CELE_F53G2.12, Complex 1 LYR protein domain-containing protein in Caenorhabditis elegans [A0A2R8F5A8]

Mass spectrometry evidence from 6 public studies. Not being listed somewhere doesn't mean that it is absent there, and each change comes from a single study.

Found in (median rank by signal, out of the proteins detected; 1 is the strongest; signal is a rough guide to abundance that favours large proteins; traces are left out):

  whole animal [#2300 of 5200 (2 studies, 2000 to 2500)]
  gonad [#1700 of 2700 (1 study)]
  whole organism [#2400 of 3500 (3 studies, 1400 to 2600)]